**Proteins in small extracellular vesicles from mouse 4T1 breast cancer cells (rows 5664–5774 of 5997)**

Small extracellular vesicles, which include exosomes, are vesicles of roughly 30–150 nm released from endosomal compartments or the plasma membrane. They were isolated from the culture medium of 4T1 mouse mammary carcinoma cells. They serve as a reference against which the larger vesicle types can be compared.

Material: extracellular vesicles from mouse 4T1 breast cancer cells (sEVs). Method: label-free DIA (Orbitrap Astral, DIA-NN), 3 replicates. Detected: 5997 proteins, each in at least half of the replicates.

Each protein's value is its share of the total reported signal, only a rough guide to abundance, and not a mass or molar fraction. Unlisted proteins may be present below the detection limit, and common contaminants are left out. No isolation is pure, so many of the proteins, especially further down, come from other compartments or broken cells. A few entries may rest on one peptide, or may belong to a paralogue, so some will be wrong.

Rank	Gene	Amount (ppm)	Seen in
5664	Micu2	2.3	3/3
5665	Ndufaf2	2.3	2/3
5666	Sash1	2.3	3/3
5667	Clptm1l	2.3	3/3
5668	Fancd2	2.2	3/3
5669	Urgcp	2.2	3/3
5670	Nuf2	2.2	2/3
5671	Dhrs13	2.2	3/3
5672	Sec61g	2.2	3/3
5673	Mmut	2.2	3/3
5674	Cacul1	2.2	2/3
5675	Polr1f	2.2	3/3
5676	Map3k6	2.2	3/3
5677	Rpusd2	2.2	3/3
5678	Slc45a4	2.2	3/3
5679	Echdc3	2.2	3/3
5680	Slc25a19	2.2	3/3
5681	Kif13a	2.2	3/3
5682	Churc1	2.2	2/3
5683	Pgap2	2.2	2/3
5684	Mrpl37	2.1	2/3
5685	Pde4dip	2.1	2/3
5686	Aebp1	2.1	3/3
5687	Slc22a21	2.1	3/3
5688	Haus7	2.1	3/3
5689	Fbxo21	2.1	3/3
5690	Nrm	2.1	2/3
5691	Q6PIU9	2.1	3/3
5692	Ube2j1	2.1	3/3
5693	Uba52	2.1	3/3
5694	Sh3rf1	2.1	3/3
5695	Ptcd2	2.1	2/3
5696	Kifc3	2.1	2/3
5697	Hsd3b7	2.1	3/3
5698	Gtpbp8	2.1	3/3
5699	Gpat3	2.1	3/3
5700	Impact	2.1	3/3
5701	Hars2	2.1	3/3
5702	Bbs9	2.1	3/3
5703	Dhrsx	2.1	3/3
5704	Wdr45b	2.1	2/3
5705	Akap13	2.1	3/3
5706	Tti1	2.1	3/3
5707	Uvrag	2.1	3/3
5708	D2hgdh	2.1	2/3
5709	Nol7	2	2/3
5710	Ints14	2	3/3
5711	Rbm19	2	3/3
5712	Sigmar1	2	3/3
5713	Gnpat	2	3/3
5714	Dgkz	2	3/3
5715	Lyset	2	2/3
5716	Psen2	2	3/3
5717	Tnks	2	3/3
5718	Map4k2	2	3/3
5719	Crtc2	2	3/3
5720	Abhd6	2	3/3
5721	Atpaf2	2	3/3
5722	Prex1	2	2/3
5723	Hps4	2	3/3
5724	Homer3	2	3/3
5725	Arhgap6	2	3/3
5726	Urm1	1.9	2/3
5727	Hace1	1.9	3/3
5728	Mtmr11	1.9	3/3
5729	Fndc3b	1.9	3/3
5730	Engase	1.9	3/3
5731	Cox20	1.9	3/3
5732	Tusc3	1.9	2/3
5733	Lsm14b	1.9	3/3
5734	Tefm	1.9	2/3
5735	Entpd5	1.9	3/3
5736	Cntfr	1.9	3/3
5737	Cfdp1	1.9	2/3
5738	Dph6	1.9	2/3
5739	Rtf2	1.9	3/3
5740	Tlcd1	1.9	2/3
5741	Pi4kb	1.9	3/3
5742	Acox2	1.9	3/3
5743	Rhot2	1.9	2/3
5744	Hypk	1.9	3/3
5745	Ogfod3	1.9	2/3
5746	Isca2	1.8	2/3
5747	Ythdc2	1.8	2/3
5748	Naa40	1.8	3/3
5749	Synrg	1.8	3/3
5750	Rxylt1	1.8	3/3
5751	Hibch	1.8	2/3
5752	Ramac	1.8	3/3
5753	Krr1	1.8	2/3
5754	Aar2	1.8	2/3
5755	Elovl1	1.8	3/3
5756	Hacl1	1.8	2/3
5757	Ninj1	1.8	3/3
5758	Myh4	1.8	2/3
5759	Ubap2	1.8	2/3
5760	Mavs	1.8	3/3
5761	Sh3bp5l	1.8	3/3
5762	Tfcp2	1.8	3/3
5763	Evpl	1.8	3/3
5764	Zdhhc12	1.8	3/3
5765	Cryl1	1.8	2/3
5766	Ccdc69	1.8	3/3
5767	Lrrc75a	1.7	3/3
5768	Pisd	1.7	2/3
5769	Men1	1.7	3/3
5770	Tmem106c	1.7	2/3
5771	Gpr146	1.7	2/3
5772	Hpca	1.7	3/3
5773	Spryd4	1.7	3/3
5774	Ift70b	1.7	2/3